## CMPK1, UMP-CMP kinase in Ovis aries

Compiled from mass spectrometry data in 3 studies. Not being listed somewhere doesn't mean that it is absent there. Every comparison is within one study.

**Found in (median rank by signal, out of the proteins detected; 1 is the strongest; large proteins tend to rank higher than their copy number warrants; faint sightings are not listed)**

liver — #730 of 4800 (1 study)
lymphatic muscle cells — #510 of 770 (1 study)

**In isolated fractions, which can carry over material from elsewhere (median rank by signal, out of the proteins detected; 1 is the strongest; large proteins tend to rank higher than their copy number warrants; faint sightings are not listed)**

amniotic epithelial cells, microvesicle-depleted culture medium — #390 of 2100 (1 study)